**Prmt8 (Protein arginine methyltransferase 8), Rattus norvegicus**

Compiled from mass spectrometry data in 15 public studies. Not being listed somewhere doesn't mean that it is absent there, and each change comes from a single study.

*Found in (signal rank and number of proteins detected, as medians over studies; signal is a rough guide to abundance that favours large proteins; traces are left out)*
- PC12 cells: rank 710 of 3600 (1 study)
- medial amygdala: rank 1600 of 4500 (1 study)
- medial prefrontal cortex: rank 1900 of 4500 (1 study)
- hippocampus: rank 2000 of 4800 (5 studies, 1600 to 2600)
- frontal cortex: rank 2300 of 5800 (2 studies, 2100 to 2500)
- cerebellar white matter: rank 2200 of 4900 (1 study)
- neocortex: rank 2100 of 3300 (1 study)
- cerebellum molecular layer: rank 2900 of 5100 (1 study)
- cortical neurons: rank 3000 of 4700 (1 study)
- bone marrow mesenchymal stromal cells: rank 4700 of 7300 (1 study)

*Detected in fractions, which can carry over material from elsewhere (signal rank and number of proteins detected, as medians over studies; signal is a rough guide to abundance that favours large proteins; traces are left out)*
- frontal cortex, synaptosomes: rank 1800 of 6700 (1 study)

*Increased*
- cryoapplication spinal cord injury site vs intact (15 h) [spinal cord of adult Sprague-Dawley rats]: 1.9× (n=2)